CTPS2 – CTP synthase 2, Equus caballus

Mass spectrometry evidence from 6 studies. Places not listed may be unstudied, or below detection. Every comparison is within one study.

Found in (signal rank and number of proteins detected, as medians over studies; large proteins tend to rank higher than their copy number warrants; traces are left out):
* articular cartilage: #1100 of 3000 (1 study)
* superficial digital flexor tendon: #1400 of 4600 (1 study)
* right atrium: #1400 of 3900 (2 studies, 1100 to 1700)
* common digital extensor tendon: #1400 of 3800 (1 study)
* deep digital flexor tendon: #1500 of 3900 (1 study)
* left atrium: #1400 of 3100 (3 studies, 990 to 1700)
* left ventricle: #1500 of 3600 (2 studies, 1000 to 2000)
* endometrium: #1100 of 2000 (1 study)
* right ventricle: #1800 of 4600 (1 study)